# Rtn4, Reticulon, Cavia porcellus

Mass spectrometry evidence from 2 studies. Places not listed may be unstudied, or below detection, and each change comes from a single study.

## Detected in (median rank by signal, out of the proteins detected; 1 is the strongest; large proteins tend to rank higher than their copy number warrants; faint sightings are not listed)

- retina: rank 340 of 6600 (1 study)
- choroid: rank 1400 of 6700 (1 study)
- sclera: rank 1400 of 6100 (1 study)

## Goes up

- aortic constriction plus isoproterenol heart failure vs sham control, in left ventricle free wall of guinea pig hearts: 1.3x (n=4)